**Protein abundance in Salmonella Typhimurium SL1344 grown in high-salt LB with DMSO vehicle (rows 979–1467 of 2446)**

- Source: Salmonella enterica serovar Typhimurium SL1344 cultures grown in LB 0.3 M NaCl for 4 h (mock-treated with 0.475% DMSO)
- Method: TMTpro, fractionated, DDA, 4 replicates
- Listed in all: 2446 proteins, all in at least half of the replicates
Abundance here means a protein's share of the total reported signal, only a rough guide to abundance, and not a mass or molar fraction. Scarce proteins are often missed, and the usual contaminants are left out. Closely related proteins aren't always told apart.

symbol	protein name	abundance (ppm)
dsbG	thiol:disulfide interchange protein DsbG precursor	100
argT	lysine-arginine-ornithine-binding periplasmic protein precursor	100
ribB	3,4-dihydroxy-2-butanone 4-phosphate synthase	100
ychJ	Hypothetical UPF0225 protein.	100
yhiR	conserved hypothetical protein	100
tmk	Thymidylate kinase	100
ftsN	cell division protein	100
yhdH	possible oxidoreductase	100
nuoL	NADH dehydrogenase I chain L	100
FQ312003.1_prot_CBW19159.1_3067	hypothetical GntR-family regulatory protein	100
mog	molybdopterin biosynthesis Mog protein	100
psd	phosphatidylserine decarboxylase proenzyme	100
FQ312003.1_prot_CBW20508.1_4422	hypothetical ATP-dependent Lon protease	100
rph		100
serB	hypothetical phosphoserine phosphatase	100
lonH	conserved hypothetical protein	100
udg	UDP-glucose 6-dehydrogenase	100
yciO	conserved hypothetical protein	100
moaC	molybdenum cofactor biosynthesis protein C	100
galE	UDP-glucose 4-epimerase	100
ygiN	conserved hypothetical protein	100
cobB	NAD-dependent deacetylase	100
aroF	phospho-2-dehydro-3-deoxyheptonate aldolase, tyr-sensitive	100
yrbK	lipopolysaccharide transport protein	99
selB	selenocysteine-specific elongation factor	99
yacF	conserved hypothetical protein	99
rfaG	lipopolysaccharide core biosynthesis protein	99
yfbE	hypothetical lipopolysaccharide biosynthesis protein	99
tesB	acyl-CoA thioesterase II	99
nadR	conserved hypothetical transcriptional regulator	99
yjbR	conserved hypothetical protein	98
yggE	conserved hypothetical protein	98
nagZ	Beta-hexosaminidase	97
ygjR	possible oxidoreductase	97
yfbT	hypothetical phosphatase	96
yceG	hypothetical secreted protein	96
era	GTP-binding protein era homolog.	96
pduJ	propanediol utilization protein	95
pyrE	orotate phosphoribosyltransferase	95
greB	transcription elongation factor GreB	95
dapE	succinyl-diaminopimelate desuccinylase	95
nagC	N-acetylglucosamine repressor	94
pyrB	aspartate carbamoyltransferase catalytic subunit	94
sodCb	copper-zinc superoxide dismutase	94
dctA	C4-dicarboxylate transport protein	94
opdB	oligopeptidase	94
frdD	fumarate reductase complex subunit D	94
tsx	nucleoside-specific channel-forming protein tsx precursor	94
prgI	type III secretion system apparatus	94
fpr	ferredoxin--NADP reductase	94
baeR	hypothetical two-component system response regulator	93
aceA	isocitrate lyase	93
lysC	lysine-sensitive aspartokinase III	92
nhaA	Na(+)/H(+) antiporter 1	92
yehS	conserved hypothetical protein	92
qor	quinone oxidoreductase	92
yncB	hypothetical NADP-dependent oxidoreductase	92
prpD	PrpD protein	92
invC	secretory apparatus ATP synthase (associated with virulence)	92
smpB	SsrA (tmRNA)-binding protein	91
sugR	hypothetical ATP binding protein (pseudogene)	91
copA	copper-transporting ATPase	91
rcsF	RcsF protein	90
repA2	DNA replication	90
yhjS	conserved hypothetical protein	90
dcuB	anaerobic C4-dicarboxylate transporter	90
cpxR	two-component response regulatory protein	90
cytR	transcriptional repressor	90
yejK	nucleoid-asociated protein	90
yfiQ	hypothetical acyl-CoA synthetase	89
FQ312003.1_prot_CBW17585.1_1489	hypothetical hydrolase	89
creA	expressed protein of unknown function	89
purR	purine nucleotide synthesis repressor	88
rfbC	dTDP-4-dehydrorhamnose 3,5-epimerase	88
ldcC	lysine decarboxylase	88
galT	galactose-1-phosphate uridylyltransferase	87
hypE	hydrogenase isoenzymes formation protein HypE	87
FQ312003.1_prot_CBW17697.1_1601	hypothetical protein	87
dxr	1-deoxy-D-xylulose 5-phosphate reductoisomerase	87
yebR	conserved hypothetical protein	87
FQ312003.1_prot_CBW18385.1_2291	hypothetical receptor/regulator protein	87
rfbU	glycosyltransferase	87
gsp	glutathionylspermidine synthetase/amidase	86
yhbO	conserved hypothetical protein	86
yggS	conserved hypothetical protein	86
FQ312003.1_prot_CBW20328.1_4241	hypothetical anaerobic dimethyl sulfoxide reductase chain	86
FQ312003.1_prot_CBW17022.1_923	conserved hypothetical protein	86
lpxO	hypothetical membrane-bound beta-hydroxylase	86
FQ312003.1_prot_CBW16422.1_322	conserved hypothetical protein	85
mglA	galactoside transport atp-binding protein mgla	85
siiB	hypothetical integral membrane protein	85
rfbI	reductase	84
sbcB	exodeoxyribonuclease I	84
codA	cytosine deaminase	84
ygdE	conserved hypothetical protein	84
yjbC	hypothetical pseudouridine synthase	84
ycfH	conserved hypothetical protein	84
ispA	geranyltranstransferase	84
sapA	peptide transport periplasmic protein SapA precursor	83
htrB	lipid A biosynthesis lauroyl acyltransferase (EC 2.3.1.-) (heat shock protein)	83
prgK	type III secretion system apparatus	83
ftsL	cell division protein FtsL	83
mrdA	penicillin-binding protein 2	82
usg	hypothetical semialdehyde dehydrogenase	82
cpxA	two-component sensor kinase protein	82
folE	GTP cyclohydrolase I	81
ygdL	conserved hypothetical protein	81
rodA	serine/threonine protein kinase	81
ycfD	conserved hypothetical protein	81
ftsA	cell division protein FtsA	81
djlA	DnaJ-like protein	81
btuB	vitamin B12 receptor protein	81
FQ312003.1_prot_CBW19709.1_3619	conserved hypothetical protein	81
deaD	ATP-dependent RNA helicase (dead-box protein)	80
yfgD	hypothetical arsenate reductase (arsenical pump modifier)	80
FQ312003.1_prot_CBW19445.1_3355	conserved hypothetical protein	80
mukE	KicA protein	80
iolR	transcriptional regulator, repressor of myo-inositol metabolism	80
murF	UDP-N-acetylmuramoylalanyl-D-glutamyl-2,6-diam i nopimelate--D-alan alanyl ligase	80
gntT	high-affinity gluconate transporter	80
FQ312003.1_prot_CBW20506.1_4420	superfamily I DNA helicase	80
ptsP	phosphoenolpyruvate-protein phosphotransferase	79
yeaH	conserved hypothetical protein	79
cspA	cold shock protein	79
ygdI	possible lipoprotein	79
phoB	phosphate regulon transcriptional regulatory protein PhoB	79
FQ312003.1_prot_CBW17565.2_1469	hypothetical regulatory protein	79
nupC	nucleoside permease NupC	79
ybdQ	conserved hypothetical protein	79
FQ312003.1_prot_CBW18364.1_2270	conserved hypothetical protein	79
rep	ATP-dependent DNA helicase	78
rfaQ	lipopolysaccharide core biosynthesis protein	78
FQ312003.1_prot_CBW20483.1_4397	ornithine carbamoyltransferase	78
ydiO	Putative acyl-CoA dehydrogenase	78
yhaJ	possible LysR-family transcriptional regulator	78
dcp	dipeptidyl carboxypeptidase II	77
treC	trehalose-6-phosphate hydrolase	77
murI	glutamate racemase	77
garRb	2-hydroxy-3-oxopropionate reductase	77
FQ312003.1_prot_CBW19240.1_3148	conserved hypothetical protein	77
galP	galactose-proton symport (galactose transporter)	77
uxuR	uxu operon transcriptional regulator	76
rbsK	ribokinase	76
FQ312003.1_prot_CBW17291.1_1192	hypothetical membrane protein	76
nuoA	NADH dehydrogenase I chain A	75
gabD	succinate-semialdehyde dehydrogenase	75
hfq	host factor-I protein(HF-I)	75
ldcA	conserved hypothetical protein	75
narK	nitrite extrusion protein (nitrite facilitator)	75
btuE	hypothetical glutathione peroxidase/vitamin B12 transport periplasmic protein BtuE	75
dipZ	thiol:disulfide interchange protein DsbD	75
cysP	thiosulphate-binding protein precursor	75
yifK	probable amino acid permease	74
ycgL	conserved hypothetical protein	74
sctL1	SPI-1 type 3 secretion system stator protein	74
tgt	queuine tRNA-ribosyltransferase	74
ansA	L-Asparaginase I	74
siiE	large repetitive protein	74
yhbN	conserved hypothetical protein	74
lolA	outer membrane lipoprotein carrier protein precursor	74
ycfU	ABC transporter integral membrane subunit	73
ydfI	hypothetical D-mannonate oxidoreductase	73
cutF	copper homeostasis protein CutF precursor (lipoprotein nlpE)	73
yhfK	conserved membrane protein	73
fxsA	FxsA protein	73
yjgB	hypothetical alcohol dehydrogenase	73
FQ312003.1_prot_CBW19113.1_3021	possible lipoprotein	72
cafA	ribonuclease G	72
yedD	hypothetical lipoprotein	72
ygaP	conserved hypothetical protein	72
truB	tRNA pseudouridine 55 synthase (psi55 synthase) (p35 protein)	72
uvrC	UvrABC system protein C	72
yjdB	hypothetical membrane protein	72
aat	leucyl/phenylalanyl-tRNA-protein transferase	71
ynhG	hypothetical exported protein	71
yjeQ	hypothetical membrane protein	71
mutT	7,8-dihydro-8-oxoguanine-triphosphatase	71
ybbN	thioredoxin-like protein	71
yneA	hypothetical ABC transport protein, solute-binding component	71
rfaK	lipopolysaccharide 1,2-N-acetylglucosaminetransferase	71
maf-a	conserved hypothetical protein	71
truD	tRNA pseudouridine synthase D	71
rsuA	ribosomal small subunit pseudouridine synthase	71
sufC	hypothetical ABC transport ATP-binding subunit	70
panD	aspartate 1-decarboxylase	70
yfhA	hypothetical transcriptional regulator	70
yccX	hypothetical acylphosphatase	70
bglA	6-phospho-beta-glucosidase	70
kdgK	2-dehydro-3-deoxygluconokinase	70
yigN	hypothetical membrane protein	70
argH	argininosuccinate lyase	70
rfaF	ADP-heptose-LPS heptosyltransferase II	70
purM	Phosphoribosylformylglycinamidine cyclo-ligase	70
pyrI	aspartate carbamoyltransferase regulatory subunit	70
ybiB	hypothetical glycosyltransferase	70
basS	two-component sensor kinase	69
tolQ	TolQ protein	69
ychM	hypothetical sulphate transporter	69
oppD	oligopeptide transport ATP-binding protein (OppD)	69
yciM	conserved hypothetical protein	69
gppA	guanosine-5'-triphosphate,3'-diphosphate pyrophosphatase (guanosine pentaphosphatase)	69
ycgM	hypothetical hydrolase	68
glnD		68
yigB	conserved hypothetical protein	68
yjeI	hypothetical membrane protein	68
ydcP	hypothetical peptidase	68
hisF	Imidazole glycerol phosphate synthase subunit hisF	68
chaB	cation transport regulator ChaB	67
yhbH	probable sigma(54) modulation protein	67
yceD	conserved hypothetical protein	67
plsC	1-acyl-glycerol-3-phosphate acyltransferase	67
erfK	hypothetical exported protein	67
rluC	ribosomal large subunit pseudouridine synthase C (EC 4.2.1.70)	67
yjeF	conserved hypothetical protein	67
ycaR	conserved hypothetical protein	67
marC	hypothetical membrane protein	67
tolA	tolA protein	67
FQ312003.1_prot_CBW17611.1_1515	possible ATP-binding protein	67
gidB	glucose inhibited division protein	66
pabB	para-aminobenzoate synthase component I	66
gabT	4-aminobutyrate aminotransferase	66
lolD	ABC transporter ATP-binding subunit	66
yhjU	hypothetical membrane protein	65
rluD	ftsH suppressor protein SfhB	65
FQ312003.1_prot_CBW17286.1_1187	hypothetical substrate-binding transport protein	65
aroH	3-deoxy-D-arabinoheptulosonate 7-phosphate synthase	65
hpaE	5-carboxymethyl-2-hydroxymuconate semialdehyde dehydrogenase (ec 1.2.1.-) (chms dehy	65
yjfP	conserved hypothetical protein	65
rbsA	high affinity ribose transport protein	65
nanE	hypothetical N-acetylmannosamine-6-phosphate 2-epimerase 2 (ec 5.1.3.9) (mannac-6-p epimerase 2)	65
sapD	peptide transport system ATP-binding protein SapD	65
siiC	hypothetical type-I secretion protein	65
ccmF2	cytochrome C-type biogenesis protein	65
fnr	fumarate and nitrate reduction regulatory protein	65
rmf	ribosome modulation factor (protein E)	64
yfaW	hypothetical MR-MLE-family protein	64
yajR	hpothetical major facilitator family transport protein	64
yrbD	possible exported protein	64
rfbV	glycosyltransferase	64
asrC	anaerobic sulfite reductase subunit C	64
hypO	hydrogenase-2 small chain protein	64
atpC	ATP synthase epsilon subunit	64
FQ312003.1_prot_CBW17318.1_1219	hypothetical oxidoreductase	63
putP	sodium/proline symporter (proline permease)	63
ybhL	hypothetical membrane protein	63
fre	flavin reductase	63
FQ312003.1_prot_CBW19850.1_3761	hypothetical carbohydrate kinase	63
yfcF	hypothetical glutathione-S transferase	63
ydhF	hypothetical oxidoreductase	63
ycfW	ABC transporter integral membrane subunit	63
ybdR	hypothetical zinc-dependant alcohol dehydrogenase	63
btuR	COB(I) alamin adenosyltransferase	63
ybbP	hypothetical membrane protein	63
otsB	Trehalose-phosphate phosphatase	62
dut	deoxyuridine 5'-triphosphate nucleotidohydrolase	62
aidB	probable acyl Co-A dehydrogenase	62
purD	phosphoribosylglycineamide	62
yiaJ	hypothetical transcriptional regulator	62
cca	tRNA nucleotidyltransferase	62
fliB	lysine-N-methylase (ec 2.1.1.-) (lysine N-methyltransferase)	62
yajD	conserved hypothetical protein	62
dcyD	D-cysteine desulfhydrase	62
yhjD	hypothetical membrane protein	61
sufI	SufI protein	61
rof	ROF protein	61
ycgB	conserved hypothetical protein	61
rcsC	sensor protein RcsC	61
ybhA	conserved hypothetical protein	61
fliM	flagellar motor switch protein FliM	61
fruB	pts system, fructose-specific IIA/FPR component	61
queF	conserved hypothetical protein	61
narY	respiratory nitrate reductase 2 beta chain	61
FQ312003.1_prot_CBW20507.1_4421	hypothetical restriction endonuclease	61
yhdA	hypothetical lipoprotein	61
gltJ	glutamate/aspartate transport system permease protein GltJ	61
hha	haemolysin expression modulating protein	61
yggT	integral membrane protein	60
barA	sensor protein	60
gntK	hypothetical gluconokinase	60
FQ312003.1_prot_CBW16262.1_162	HNH endonuclease	60
ydbH	hypothetical exported protein	60
yfgM	hypothetical membrane protein	60
trmA	tRNA (uracil-5)-methyltransferase	60
ybaX	conserved hypothetical protein	59
cadC	transcriptional activator cadC	59
ycaJ	conserevd hypothetical protein	59
ppiC	peptidyl-prolyl cis-trans isomerase C	59
rsd	hypothetical regulatory protein	59
HE654724.1_prot_CCF76769.1_61	putative phosphoribulokinase / uridine kinase family	59
yqjI	conserved hypothetical protein	59
yhbY	conserved hypothetical protein	59
fieF	hypothetical transmembrane efflux protein	59
yciH	hypothetical translation initiaiton factor	58
hisC	histidinol-phosphate aminotransferase (imidazole)	58
cbiL	cobalt-precorrin-2 C(20)-methyltransferase	58
dnaB	replicative DNA helicase	58
pdhR	Pyruvate dehydrogenase complex repressor	58
ybhB	conserved hypothetical protein	58
lysP	lysine-specific permease	58
queA	S-adenosylmethionine:tRNA ribosyltransferase-isomerase	58
mioC	MioC protein	57
recD	exonuclease V alpha-subunit	57
yhiP	hypothetical PTR2 family transport protein	57
yjeA	lysyl-tRNA synthetase	57
FQ312003.1_prot_CBW18551.1_2459	hypothetical membrane protein	57
yccF	hypothetical membrane protein	57
ygjU	probable membrane transport protein	57
mraY	Phospho-N-acetylmuramoyl-pentapeptide-transfera se	57
sapG	potassium transport protein	57
ybhF	hypothetical ABC transporter ATP-binding protein	56
yaiE	conserved hypothetical protein	56
FQ312003.1_prot_CBW19579.1_3489	conserved hypothetical protein (homologue of DnaJ: DNA damage inducible protein)	56
hrpB	ATP-dependent helicase HrpB	56
amiC	N-acetylmuramoyl-L-alanine amidase	56
recB	exonuclease V subunit	56
csdA	possible aminotransferase	56
yfcZ	conserved hypothetical protein	56
visC	possible monooxygenase	56
ycfM	hypothetical lipoprotein	56
hydG	transcriptional regulatory	55
yieN	conserved hypothetical protein	55
nupG	nucleoside permease nupg (nucleoside-transport system protein)	55
ygaD	conserved hypothetical protein	55
mreC	rod shape-determining protein	55
pepE	peptidase E (pseudogene)	55
gcp	possible glycoprotease	55
fhlA	Formate hydrogenlyase transcriptional activator	54
yfhK	hypothetical sensor kinase protein	54
cbiJ	cobalt-precorrin-6a reductase (ec 1.3.1.-)	54
panB	3-methyl-2-oxobutanoate hydroxymethyltransferase	54
yeiG	hypothetical esterase	54
FQ312003.1_prot_CBW19523.1_3433	conserved hypothetical protein	54
yjgQ	hypothetical inner membrane protein	54
aroD	3-dehydroquinate dehydratase	54
gloB	probable hydroxyacylglutathione hydrolase	54
tbpA	thiamine-binding periplasmic protein precursor	54
selA	L-seryl-tRNA(Ser) selenium transferase	54
flhAa	flagellar biosynthesis protein FlhA	54
psiF	phosphate starvation-inducible protein PsiF	54
trpR	probable trp operon repressor	54
ilvI	acetolactate synthase isozyme III large subunit	53
speG	spermidine N1-acetyltransferase	53
fliD	flagellar hook associated protein (FliD)	53
nadC	nicotinate-nucleotide pyrophosphorylase	53
mscL	large-conductance mechanosensitive channel	53
talC	hypothetical transaldolase	53
nuoM	NADH dehydrogenase I chain M	53
truA	tRNA pseudouridine synthase A	52
motA	motility protein A	52
hypD	hydrogenase isoenzymes formation protein HypD	52
sbmA	probable ABC-transporter inner membrane protein SbmA	52
rfaP	lipopolysaccharide core biosynthesis protein	52
cysE	serine acetyltransferase	52
slmA	hypothetical TetR-family transcriptional regulator	52
spaP	type III secretion system secretory apparatus	52
apbE	thiamine biosynthesis protein	52
cysB	cys regulon transcriptional activator	52
ycjF	hypothetical membrane protein	51
yciT	hypothetical regulatory protein	51
ftsQ	cell division protein FtsQ	51
ydjN	hypothetical sodium:dicarboxylate symporter	51
fic	cell filamentation protein Fic	51
dmsA2	hypothetical dimethyl sulphoxide reductase subunit	51
FQ312003.1_prot_CBW16143.1_42	hypothetical glycosyl hydrolase	51
rfbN	rhamnosyltransferase	51
rnpA	RNase P, protein component	51
hybA	hydrogenase-2 small subunit	51
yieG	hypothetical membrane transport protein	51
rihA	probable nucleoside hydrolase	51
rhlE	hypothetical ATP-dependent RNA helicase rhlE	51
yccJ	conserved hypothetical protein	51
ybjZ	conserved hypothetical ABC transporter	50
apaH	bis(5'-nucleosyl)-tetraphosphatase	50
orf245	hypothetical protein	50
yggL	conserved hypothetical protein	50
entF	enterobactin synthetase component F	50
yeaZ	conserved hypothetical protein	50
rhuM	hypothetical DNA-binding protein	49
radA	hypothetical DNA repair protein	49
kdtA	3-deoxy-D-manno-octulosonic-acid transferase	49
abc	hypothetical ABC transporter ATP-binding protein	49
slsA	conserved hypothetical protein	49
secE	preprotein translocase SecE subunit	49
ydiA	conserved hypothetical protein	49
hpt	hypoxanthine phosphoribosyltransferase	49
eutB	ethanolamine ammonia-lyase heavy chain	49
holB	DNA polymerase III, delta' subunit	49
sopA	Type III secretion system effector protein SopA-required for invasion and bacterial escape from the SCV	48
cysZ	hypothetical sulfate transport protein CysZ	48
FQ312003.1_prot_CBW18403.1_2309	Hypothetical UPF0207 protein <ORFName>.	48
nei	Endonuclease 8	48
elaA	conserved hypothetical protein	48
yeeI	conserved hypothetical protein	48
rfe	hypothetical undecaprenyl-phosphate alpha-N-acetylglucosaminyltransferase	48
fmu	16S rRNA methyltransferase	48
fimC	fimbrial chaperone protein	48
yaeR	conserved hypothetical protein	48
yqaB	conserved hypothetical protein	48
tatB	sec-independent protein translocase protein	48
yheO	conserved hypothetical protein	48
ispD	2-C-methyl-D-erythritol 4-phosphate cytidylyltransferase	48
nfo	Probable endonuclease IV	47
hisI	bifunctional histidine biosynthesis bifunctional protein (phosphoribosyl-AMP cyclohydrolase / phosphoribosyl-ATP pyrophosphohydrolase)	47
lpxC		47
ybbB	hypothetical ATP-binding protein	47
trmD	tRNA (guanine-N1) methyltransferase	47
ubiH	2-octaprenyl-6-methoxyphenol hydroxylase	47
narL	nitrate/nitrite response regulator protein NarL	47
yafV	possible hydrolase	47
bcsA	hypothetical polysaccharide biosynthesis protein catalytic subunit	47
murB	UDP-N-acetylenolpyruvoylglucosamine reductase	47
ugpQ	glycerophosphoryl diester phosphodiesterase	47
FQ312003.1_prot_CBW17854.1_1759	phosphotransferase enzyme II, C component	47
sspB	stringent starvation protein B	47
purK	phosphoribosylaminoimidazole carboxylase ATPase subunit	46
lpxD		46
hemD	uroporphyrinogen III synthase	46
yebE	conserved hypothetical protein	46
tyrB	aromatic-amino-acid aminotransferase	46
prpC	methylcitrate synthase	46
lctP	L-lactate permease	45
yihZ	conserved hypothetical protein	45
trpC	Indole-3-glycerol phosphate synthase	45
rffE	UDP-N-acetyl-D-glucosamine 2-epimerase	45
adi	arginine decarboxylase	45
thiJ	4-methyl-5(b-hydroxyethyl)-thiazole monophosphate biosynthesis (ThiJ) protein	45
FQ312003.1_prot_CBW16967.1_868	hypothetical oxidoreductase	45
ybiV(1)	conserved hypothetical protein	44
glnP	glutamine transport system permease protein GlnP	44
yiiD	hypothetical acetyltransferase	44
blc	hypothetical lipoprotein	44
nanK	possible kinase	44
minC	Probable septum site-determining protein minC.	44
yniB	hypothetical membrane protein	44
yjfH	probable tRNA/rRNA methyltransferase	44
yghJ	hypothetical protein	44
ccmE2	protoheme transport protein	44
argG	argininosuccinate synthetase	44
exbB	biopolymer transport ExbB protein	44
FQ312003.1_prot_CBW18632.1_2540	hypothetical PTS system IIBC component	44
glnG	Two-comp	44
yeeN	conserved hypothetical protein	44
trxC	thioredoxin 2	44
hslS	heat shock protein B	43
yjbN	conserved hypothetical protein	43
yjbQ	conserved hypothetical protein	43
yaiB	conserved hypothetical protein	43
FQ312003.1_prot_CBW17632.1_1536	hypothetical lipoprotein	43
FQ312003.1_prot_CBW17180.1_1081	Hypothetical UPF0189 protein <ORFName>.	43
yiaD	hypothetical outer membrane protein	43
ykgC	probable pyridine nucleotide-disulfide oxidoreductase	43
thiL	thiamine-monophosphate kinase	43
mutL	DNA mismatch repair protein	43
ramR	Regulation of MDR efflux	43
FQ312003.1_prot_CBW17579.1_1483	conserved hypothetical protein	43
yiiM	conserved hypothetical protein	43
argDb	acetylornithine aminotransferase	43
FQ312003.1_prot_CBW20515.1_4429	hypothetical inner membrane protein	43
folA	dihydrofolate reductase type I	42
slrP	Type III secretion system effector protein, leucine rich repeat-Acts as a ubiquitin ligase for thioredoxin. Also targets the ERdj3 chaperone of mammalian cells	42
cyaA	adenylate cyclase	42
smtA	SmtA protein	42
fadJ	hypothetical fatty acid oxidation complex alph	42
dapB	dihydrodipicolinate reductase	42
nfi	hypothetical endonuclease	42
yejM	hypothetical sulphatase	42
ugpC	sn-Glycerol-3-phosphate transport ATP-binding protein	42
dsdA	D-serine dehydratase	42
yqfB	conserved hypothetical protein	41
FQ312003.1_prot_CBW20560.1_4474	hypothetical sugar isomerase	41
fadR	Fatty acid metabolism regulator protein.	41
msbB	lipid A acyltransferase	41
allR	negative regulator of allantoin and glyoxylate utilization operons	41
hemG	protoporphyrinogen oxidase	41
sopD	Type III secretion system effector protein-involved in bacterial invasion, also promotes secretion or accumulation of fluid	41
mdaB	hypothetical oxidoreductase	41
ylaB	hypothetical 58.9 kDa protein in tesb-hha intergenic region. Contains probable N-terminal signal sequence	41
yibP	conserved hypothetical protein	41
rfaB	lipopolysaccharide 1,6-galactosyltransferase	41
cvrA	Cell volume regulation protein A. Cell volume regulation protein A homolog.	41
sirA	invasion response-regulator	41
ygdR	possible lipoprotein	41
pncB	nicotinate phosphoribosyltransferase (ec 2.4.2.11) (naprtase)	41
udk	Uridine kinase	41
leuB	3-isopropylmalate dehydrogenase	40
hemH	ferrochelatase	40
endA	endonuclease I	40
nudE	hypothetical NUDIX hydrolase	40
yqjE	hypothetical membrane protein	40